Title: Pseudomonas aeruginosa PA0540, MAPEG family protein

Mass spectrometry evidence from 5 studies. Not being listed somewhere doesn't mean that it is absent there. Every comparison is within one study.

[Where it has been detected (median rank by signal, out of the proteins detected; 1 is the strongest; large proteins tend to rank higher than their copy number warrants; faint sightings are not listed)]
- cultured cells (Pseudomonas aeruginosa with Pseudomonas phage WCHPA-P1): rank 1000 of 3400 (1 study)
- cultured cells: rank 1700 of 3800 (4 studies, 1700 to 2000)

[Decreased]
- Pseudomonas aeruginosa cultured in LB medium to early stationary phase | oxaborole-resistant mutant 5 vs wild type | 2.3-fold (n=4)
- Pseudomonas aeruginosa cultured in LB medium to early stationary phase | oxaborole-resistant mutant 7 vs wild type | 2-fold (n=4)
- Pseudomonas aeruginosa cultured in LB medium to early stationary phase | oxaborole-resistant mutant 10 vs wild type | 3.6-fold (n=4)
- Pseudomonas aeruginosa cultured in LB medium to early stationary phase | oxaborole-resistant mutant 11 vs wild type | 3.6-fold (n=4)
- Pseudomonas aeruginosa PAO1 cells | 10 µM D3 vs DMSO | 1.6-fold (n=4)